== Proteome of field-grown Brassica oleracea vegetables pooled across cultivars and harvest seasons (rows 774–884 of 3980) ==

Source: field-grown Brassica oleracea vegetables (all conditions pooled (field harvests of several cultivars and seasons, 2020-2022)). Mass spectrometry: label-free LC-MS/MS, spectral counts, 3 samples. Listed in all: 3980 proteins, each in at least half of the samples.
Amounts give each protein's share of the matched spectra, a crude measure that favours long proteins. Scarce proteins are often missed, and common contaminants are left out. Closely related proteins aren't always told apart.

XP_013597652.1 (reticulon-like protein B1): 320 ppm; XP_013599007.1 (glucose-6-phosphate isomerase 1, chloroplastic): 320 ppm; XP_013590065.1 (60S ribosomal protein L35a-1-like): 310 ppm; XP_013625249.1 (60S ribosomal protein L18a-2-like): 310 ppm; XP_013591252.1 (myosin heavy chain, non-muscle): 310 ppm; XP_013586948.1 (60S ribosomal protein L21-1): 310 ppm; XP_013584524.1 (dihydrolipoyl dehydrogenase 2, chloroplastic): 310 ppm; XP_013637003.1 (triosephosphate isomerase, chloroplastic): 310 ppm; XP_013596233.1 (EG45-like domain containing protein 2 isoform X1): 310 ppm; Bo5g003450.1: 310 ppm, seen in 2 of 3; XP_013600518.1 (60S ribosomal protein L13-1): 310 ppm; XP_013610663.1 (subtilisin-like protease SBT1.7): 310 ppm; XP_013637236.1 (RNA-binding protein CP29B, chloroplastic-like): 310 ppm; XP_013638348.1 (glutelin type-B 5-like): 310 ppm.
XP_013636658.1 (villin-2): 310 ppm; XP_013638652.1 (V-type proton ATPase subunit G1-like): 310 ppm; XP_013586968.1 (patellin-2): 310 ppm; XP_013613043.1 (probable UDP-arabinopyranose mutase 5): 310 ppm; XP_013623343.1 (GDSL esterase/lipase 22-like): 310 ppm; XP_013612293.1 (30S ribosomal protein S1, chloroplastic-like): 310 ppm; XP_013633839.1 (uncharacterized protein At2g27730, mitochondrial-like): 310 ppm; XP_013610750.1 (alanine--glyoxylate aminotransferase 2 homolog 1, mitochondrial): 310 ppm; XP_013600607.1 (40S ribosomal protein S14-2): 310 ppm; XP_013599449.1 (14-3-3-like protein GF14 omega): 310 ppm; XP_013586991.1 (dihydrolipoyl dehydrogenase 2, mitochondrial): 300 ppm; Bo8g105240.1: 300 ppm, seen in 2 of 3; XP_013633773.1 (14 kDa zinc-binding protein-like): 300 ppm; XP_013595436.1 (poly(U)-specific endoribonuclease-B): 300 ppm.
XP_013588400.1 (glucan endo-1,3-beta-glucosidase, acidic isoform-like): 300 ppm; XP_013636524.1 (UDP-arabinopyranose mutase 1-like): 300 ppm; XP_013611399.1 (probable mediator of RNA polymerase II transcription subunit 37c): 300 ppm; XP_013612149.1 (subtilisin-like protease SBT1.7): 300 ppm; XP_013633796.1 (PITH domain-containing protein 1): 300 ppm; XP_013593029.1 (probable 6-phosphogluconolactonase 3): 300 ppm; XP_013588115.1 (probable cinnamyl alcohol dehydrogenase 1): 300 ppm; XP_013629776.1 (fasciclin-like arabinogalactan protein 7): 300 ppm; Bo2g166190.1 (Peptidylprolyl isomerase): 300 ppm, seen in 2 of 3; XP_013635925.1 (aldo-keto reductase family 4 member C9): 300 ppm; XP_013589292.1 (zinc finger BED domain-containing protein RICESLEEPER 2-like): 300 ppm; Bo4g115290.1: 300 ppm, seen in 2 of 3; XP_013587876.1 (GDP-L-fucose synthase 1): 300 ppm; XP_013622244.1 (26S proteasome non-ATPase regulatory subunit 13 homolog B): 300 ppm.
XP_013606106.1 (probable phenylalanine--tRNA ligase beta subunit): 300 ppm; XP_013604322.1 (aldehyde dehydrogenase family 2 member B4, mitochondrial): 300 ppm; XP_013599019.1 (epithiospecifier protein-like): 300 ppm; XP_013597649.1 (bifunctional aspartokinase/homoserine dehydrogenase 2, chloroplastic): 300 ppm; XP_013632761.1 (isopentenyl-diphosphate Delta-isomerase II, chloroplastic-like): 300 ppm; Bo9g135180.1 (NAD(P)-binding Rossmann-fold superfamily protein): 300 ppm, seen in 2 of 3; XP_013611541.1 (cytochrome b5): 300 ppm; XP_013629079.1 (eukaryotic translation initiation factor 3 subunit A-like): 300 ppm; XP_013599959.1 (60S ribosomal protein L6-1-like): 300 ppm; XP_013599533.1 (uncharacterized protein LOC106307192): 290 ppm; XP_013586114.1 (probable methyltransferase PMT24): 290 ppm; XP_013612893.1 (plastidial pyruvate kinase 2): 290 ppm; XP_013606699.1 (adenosylhomocysteinase 2): 290 ppm; XP_013591493.1 (dynamin-related protein 1A): 290 ppm.
XP_013608682.1 (phosphoglucan, water dikinase, chloroplastic): 290 ppm; XP_013591492.1 (probable phosphoribosylformylglycinamidine synthase, chloroplastic/mitochondrial): 290 ppm; XP_013630536.1 (nicalin-1): 290 ppm; XP_013634151.1 (tubulin-folding cofactor A): 290 ppm; XP_013593789.1 (lysM domain-containing GPI-anchored protein 2): 290 ppm; XP_013623066.1 (gibberellin-regulated protein 14-like): 290 ppm, seen in 2 of 3; XP_013586150.1 (protein STRICTOSIDINE SYNTHASE-LIKE 3): 290 ppm; XP_013595931.1 (peptidyl-prolyl cis-trans isomerase FKBP15-2): 290 ppm; XP_013586554.1 (non-symbiotic hemoglobin 2-like): 290 ppm; XP_013603334.1 (guanine nucleotide-binding protein subunit beta-like protein): 290 ppm; XP_013628262.1 (coatomer subunit alpha-2 isoform X1): 290 ppm, seen in 2 of 3; XP_013596647.1 (uncharacterized protein LOC106304797): 290 ppm; XP_013631200.1 (eukaryotic translation initiation factor 2 subunit alpha-like): 290 ppm; XP_013636050.1 (phosphoenolpyruvate carboxylase 2): 290 ppm, seen in 2 of 3.
XP_013635942.1 (extensin-2-like): 290 ppm; XP_013636458.1 (puromycin-sensitive aminopeptidase isoform X1): 290 ppm, seen in 2 of 3; XP_013592513.1 (serpin-ZX isoform X1): 290 ppm; XP_013610163.1 (E3 ubiquitin-protein ligase UPL1-like): 290 ppm; XP_013631182.1 (beta-hexosaminidase 1): 290 ppm; XP_013637392.1 (aquaporin PIP2-2-like): 280 ppm; XP_013597709.1 (plasminogen activator inhibitor 1 RNA-binding protein-like): 280 ppm; XP_013622851.1 (alpha-galactosidase 2): 280 ppm; XP_013631739.1 (60S ribosomal protein L7-3): 280 ppm; Bo2g100540.1 (DNA mismatch repair protein, putative): 280 ppm, seen in 2 of 3; XP_013616004.1 (subtilisin-like protease SBT3.3): 280 ppm; XP_013638307.1 (50S ribosomal protein L6, chloroplastic): 280 ppm; XP_013605111.1 (uncharacterized protein LOC106312196): 280 ppm; XP_013623274.1 (60S ribosomal protein L27-3-like): 280 ppm.
XP_013604402.1 (ABC transporter F family member 4): 280 ppm; XP_013611477.1 (cysteine proteinase inhibitor 6-like): 280 ppm; XP_013612297.1 (heat shock protein 83-like): 280 ppm; XP_013610597.1 (translocase of chloroplast 159, chloroplastic): 280 ppm; XP_013638066.1 (uncharacterized protein LOC106343410): 280 ppm; Bo6g121940.1 (Uncharacterized protein): 280 ppm, seen in 2 of 3; XP_013636821.1 (acyl-[acyl-carrier-protein] desaturase, seed specific, chloroplastic): 280 ppm; XP_013595639.1 (heat shock factor-binding protein 1-like isoform X1): 280 ppm; Bo1g116310.1: 270 ppm, seen in 2 of 3; XP_013600122.1 (peptidyl-prolyl cis-trans isomerase CYP19-3): 270 ppm; XP_013605171.1 (phosphoribulokinase, chloroplastic-like): 270 ppm; XP_013603248.1 (50S ribosomal protein L2, chloroplastic): 270 ppm; XP_013605120.1 (probable LRR receptor-like serine/threonine-protein kinase At1g51820 isoform X1): 270 ppm; XP_013592579.1 (basic leucine zipper and W2 domain-containing protein 2): 270 ppm, seen in 2 of 3.
XP_013631579.1 (eukaryotic translation initiation factor 2 subunit alpha-like): 270 ppm; XP_013605812.1 (29 kDa ribonucleoprotein, chloroplastic-like): 270 ppm; XP_013592246.1 (DEAD-box ATP-dependent RNA helicase 38-like): 270 ppm; XP_013591639.1 (N-alpha-acetyltransferase 15, NatA auxiliary subunit-like): 270 ppm; XP_013592989.1 (GDSL esterase/lipase At1g29660-like): 270 ppm; XP_013634437.1 (defensin-like protein 2): 270 ppm; XP_013604066.1 (glutamate--cysteine ligase, chloroplastic): 270 ppm; XP_013586552.1 (trifunctional UDP-glucose 4,6-dehydratase/UDP-4-keto-6-deoxy-D-glucose 3,5-epimerase/UDP-4-keto-L-rhamnose-reductase RHM3): 270 ppm; XP_013614204.1 (UDP-glucuronic acid decarboxylase 3-like): 270 ppm; XP_013593326.1 (31 kDa ribonucleoprotein, chloroplastic-like isoform X1): 270 ppm, seen in 2 of 3; XP_013591658.1 (mannose-1-phosphate guanyltransferase alpha-like isoform X1): 270 ppm; XP_013636727.1 (universal stress protein YxiE-like): 270 ppm, seen in 2 of 3; XP_013591920.1 (SKP1-like protein 1A): 270 ppm.